## AGPAT4, 1-acylglycerol-3-phosphate O-acyltransferase 4, Canis lupus [F6Y4T4]

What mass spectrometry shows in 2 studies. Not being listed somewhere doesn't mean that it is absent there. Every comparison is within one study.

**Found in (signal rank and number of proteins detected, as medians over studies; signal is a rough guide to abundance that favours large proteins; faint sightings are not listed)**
• endothelial colony-forming cells: #4600 of 7200 (1 study)

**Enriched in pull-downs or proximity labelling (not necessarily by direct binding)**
• anti-GFP pull-downs from MDCK-C7 cells expressing tagged human claudins or GFP; claudin 10b pull-down vs GFP alone: 2.2-fold (n=4)
• anti-GFP pull-downs from MDCK-C7 cells expressing tagged human claudins or GFP; claudin 11 pull-down vs GFP alone: 2.2-fold (n=4)
• anti-GFP pull-downs from MDCK-C7 cells expressing tagged human claudins or GFP; claudin 12 pull-down vs GFP alone: 4.2-fold (n=4)
• anti-GFP pull-downs from MDCK-C7 cells expressing tagged human claudins or GFP; claudin 15 pull-down vs GFP alone: 2.8-fold (n=4)
• anti-GFP pull-downs from MDCK-C7 cells expressing tagged human claudins or GFP; claudin 5 pull-down vs GFP alone: 5.3-fold (n=4)